**Mus musculus Nectin3 – Nectin-3**

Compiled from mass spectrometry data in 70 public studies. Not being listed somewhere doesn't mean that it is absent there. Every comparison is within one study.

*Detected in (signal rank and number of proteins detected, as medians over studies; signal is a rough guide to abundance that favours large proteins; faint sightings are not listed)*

• urine  no. 1100 of 2000 (1 study)
• mini-oocytes  no. 3000 of 6000 (1 study)
• small intestine  no. 2900 of 5200 (1 study)
• testis  no. 3500 of 7200 (4 studies, 2400 to 7100)
• cortex  no. 3400 of 6700 (1 study)
• cerebellum  no. 3300 of 6000 (1 study)
• large intestine  no. 3700 of 7300 (1 study)
• kidney tubules  no. 3400 of 6100 (2 studies, 3300 to 3500)
• prefrontal cortex  no. 3800 of 6400 (1 study)
• cerebral cortex  no. 4100 of 7100 (4 studies, 3200 to 5000)
• hippocampus  no. 4100 of 6700 (8 studies, middle half 3200 to 4200)
• kidney  no. 4100 of 6800 (9 studies, middle half 3500 to 4700)
• hippocampal neurons  no. 4300 of 7300 (2 studies, 4000 to 4600)
• lung  no. 4700 of 8400 (3 studies, 3600 to 6100)
• cortical neurons  no. 4800 of 8600 (1 study)
• liver  no. 4200 of 6500 (14 studies, middle half 3500 to 5100)
• hypothalamus  no. 4300 of 6300 (3 studies, 3500 to 4500)
• brain  no. 4900 of 7600 (6 studies, 2900 to 6300)
• colon epithelial cells  no. 4800 of 6800 (1 study)
• intestine  no. 5200 of 7800 (2 studies, 4900 to 5600)
• pancreatic islets  no. 5400 of 8400 (3 studies, 3200 to 5700)
• fibroblasts  no. 5500 of 7900 (1 study)
• striatum  no. 5800 of 8800 (1 study)

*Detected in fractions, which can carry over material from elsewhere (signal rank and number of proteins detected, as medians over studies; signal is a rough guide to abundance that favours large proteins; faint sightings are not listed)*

• embryonic stem cells, cell surface  no. 130 of 1000 (1 study)
• pancreatic cancer cells, cell surface  no. 110 of 590 (1 study)
• brain endothelial cells, extracellular vesicles  no. 580 of 4900 (1 study)

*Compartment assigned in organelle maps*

• plasma membrane  liver, E14TG2a cells

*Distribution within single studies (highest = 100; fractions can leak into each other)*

• kidney 100, small intestine 72, lung 60, liver 58, down to stomach 35

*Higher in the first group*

• trametinib plus nintedanib (3 days) vs untreated, in secreted proteins in concentrated culture supernatant of mouse 9091 pancreatic cancer cells: 2.3x (n=3)
• trametinib plus nintedanib (7 days) vs untreated, in secreted proteins in concentrated culture supernatant of mouse 9091 pancreatic cancer cells: 3.8x (n=3)
• p62 T352A knock-in vs p62 wild type, both with hepatocyte Atg7 knockout, in cytoplasmic fraction of livers from 3-month-old C57BL/6 mice: 6.2x
• with gut microbiota vs germ-free, both fed high oleic safflower oil diet, in liver of mice: 1.8x (n=5)

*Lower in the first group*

• cyclopiazonic acid (36 h) vs untreated, in cranial motor neurons induced from mouse embryonic stem cells: 1.8x (n=2)
• hepatocyte-specific Atg7 knockout vs control, in cytoplasmic fraction of livers from 3-month-old C57BL/6 mice: 5.5x
• beta-cell Vps41 knockout vs floxed control, in pancreatic islets of female mice: 4.4x (n=3)
• 24 h 2D culture of primary hepatocytes vs whole liver, in primary hepatocytes isolated from liver of adult male C57BL/6NTac mice and 2D-cultured vs liver of adult male C57BL/6NTac mice: quantified only in Liver (n=8)
• NHWD870 (4 mg/kg, 3 weeks) vs untreated, in testis of six-week-old male C57 mice: 1.7x (n=3)

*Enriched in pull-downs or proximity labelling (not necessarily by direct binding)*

• astrocyte TurboID pull-down vs tdTomato control pull-down, both PBS-injected, in streptavidin pull-downs of biotinylated proteins from cortex of adult mice with astrocyte-specific AAV expression: 5.5x (n=3)
• astrocyte TurboID pull-down vs tdTomato control pull-down, both LPS-injected, in streptavidin pull-downs of biotinylated proteins from cortex of adult mice with astrocyte-specific AAV expression: quantified only in TurboID LPS (n=3)
• anti-IgLON5 antibody-induced IgLON5 cluster proximity labeling vs control IgG labeling, in primary hippocampal neurons from wild-type neonatal mice cultured to DIV12, biotinylated by antibody-guided proximity labeling: 8.7x (n=4)

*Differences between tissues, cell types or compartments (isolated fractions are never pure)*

• kidney vs brain, in Mus musculus: 1.6x higher (n=2)
• kidney vs liver, ZT4, in Mus musculus nuclear extract: 3.3x higher (n=3)
• kidney vs liver, ZT7, in Mus musculus nuclear extract: 2.6x higher (n=3)

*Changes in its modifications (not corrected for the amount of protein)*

• S465 phosphorylation (Q9JLB9): long-acting glucagon analogue vs vehicle, chow diet, in liver of mice: 2.6x higher (n=4)
• S465 phosphorylation (Q9JLB9): day 3 vs day 1 after plating, wild-type Erk1, in mouse NIH3T3 cell clones stably expressing human Erk1: 2.4x higher (n=3)
• Y486 phosphotyrosine (Q9JLB9): Fgfr2 lacking exon 18 vs full-length Fgfr2, in mouse NMuMG mammary epithelial cells stably expressing the indicated construct: 2.1x higher (n=3)